## DNAation factor-related protein 2, isoform B (Drep2), Drosophila melanogaster

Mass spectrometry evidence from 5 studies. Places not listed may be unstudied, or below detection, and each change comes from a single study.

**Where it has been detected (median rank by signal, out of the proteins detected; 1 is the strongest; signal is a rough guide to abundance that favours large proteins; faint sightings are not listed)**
- head: #1100 of 5300 (3 studies, 930 to 1300)

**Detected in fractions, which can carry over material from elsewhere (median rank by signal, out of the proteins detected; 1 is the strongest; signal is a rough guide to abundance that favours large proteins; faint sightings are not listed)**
- brain, mitochondria: #590 of 2000 (1 study)

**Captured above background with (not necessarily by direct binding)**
- anti-BRP immunoprecipitation vs IgG control, in immunoprecipitates from synaptosome preparations of adult Drosophila melanogaster heads: 160× (n=4)